BT_0317 (SusC homolog) in Bacteroides thetaiotaomicron [Q8AAZ5]

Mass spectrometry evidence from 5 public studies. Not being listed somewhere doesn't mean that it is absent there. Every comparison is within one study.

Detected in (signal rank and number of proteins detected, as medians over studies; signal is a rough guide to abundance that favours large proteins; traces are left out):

cultured cells	rank 310 of 1800 (2 studies, 280 to 340)

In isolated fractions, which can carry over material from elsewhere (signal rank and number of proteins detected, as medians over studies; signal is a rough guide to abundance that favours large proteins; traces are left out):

cultured cells, outer membrane vesicles	rank 120 of 760 (1 study)

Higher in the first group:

Bacteroides thetaiotaomicron VPI-5482 cultures in minimal medium; egg-white protein vs yeast protein as sole carbon source: quantified only in Egg white (n=4)
total membrane fraction of Bacteroides thetaiotaomicron VPI-5482 cultured anaerobically in rich medium; bamH deletion vs wild type: 3.3× (n=3)

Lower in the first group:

outer membrane vesicles from cultures of Bacteroides thetaiotaomicron VPI-5482; glucose-6-phosphate dehydrogenase (BT1221) deletion vs wild type: 3.8× (n=5)
whole cells of Bacteroides thetaiotaomicron VPI-5482; BT1221 (G6PDH) deletion vs wild type: 11× (n=6)
whole cells of Bacteroides thetaiotaomicron VPI-5482; ppGpp0 in rokA deletion vs rokA deletion alone: 2.1× (n=5)
whole cells of Bacteroides thetaiotaomicron VPI-5482; rokA deletion in ppGpp0 background vs ppGpp0 alone: 2.2× (n=6)